**PF3D7_1414500 Atypical protein kinase, ABC-1 family, putative in Plasmodium falciparum**

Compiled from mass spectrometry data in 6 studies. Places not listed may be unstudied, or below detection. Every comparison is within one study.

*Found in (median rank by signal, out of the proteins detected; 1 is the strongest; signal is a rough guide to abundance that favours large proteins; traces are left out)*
  gametocytes — #1500 of 4300 (1 study)
  cultured cells (Plasmodium falciparum with Homo sapiens) — #1200 of 2500 (1 study)
  asexual blood stage (Plasmodium falciparum with Homo sapiens) — #2000 of 5900 (1 study)
  cultured cells — #1900 of 3800 (2 studies, 1700 to 2200)

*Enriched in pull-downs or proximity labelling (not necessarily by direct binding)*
  streptavidin pull-downs from Plasmodium falciparum 3D7 blood-stage parasites expressing 2xFKBP-PfVAP and FRB-miniTurbo | rapalog-induced miniTurbo recruitment to PfVAP vs no rapalog | 6.4x (n=3)
  streptavidin pull-downs from Plasmodium falciparum PfPhIL1-BirA-GFP blood-stage parasites vs streptavidin pull-downs from Plasmodium falciparum 3D7 blood-stage parasites | PhIL1-BirA-GFP with biotin vs wild-type 3D7 with biotin | 2.7x (n=2)